DNAJC6 – DnaJ heat shock protein family (Hsp40) member C6, Macaca fascicularis

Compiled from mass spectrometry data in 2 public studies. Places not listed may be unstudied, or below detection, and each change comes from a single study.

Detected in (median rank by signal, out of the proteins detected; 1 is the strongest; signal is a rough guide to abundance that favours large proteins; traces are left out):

cerebral cortex  #430 of 5300 (1 study)
spinal cord  #530 of 5200 (1 study)

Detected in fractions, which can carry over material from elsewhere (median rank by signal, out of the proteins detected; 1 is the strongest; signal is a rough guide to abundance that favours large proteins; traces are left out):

cerebral cortex, synaptosomes  #700 of 7900 (1 study)